Title: LOC_Os12g12580 (NADP-dependent oxidoreductase P2, putative, expressed) in Oryza sativa

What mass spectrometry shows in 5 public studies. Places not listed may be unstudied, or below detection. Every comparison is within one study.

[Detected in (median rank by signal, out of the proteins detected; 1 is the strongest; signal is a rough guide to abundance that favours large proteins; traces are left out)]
  leaf [no. 640 of 2900 (3 studies, 520 to 760)]
  shoot (Oryza sativa with Rhizoctonia solani) [no. 790 of 4300 (1 study)]
  shoot [no. 880 of 4300 (1 study)]
  leaf (Oryza sativa with Magnaporthe oryzae) [no. 780 of 2300 (1 study)]
  seedling [no. 1200 of 4200 (1 study)]

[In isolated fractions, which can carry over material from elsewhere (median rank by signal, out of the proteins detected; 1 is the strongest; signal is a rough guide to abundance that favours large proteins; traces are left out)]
  shoot, extracellular vesicles [no. 1000 of 3900 (1 study)]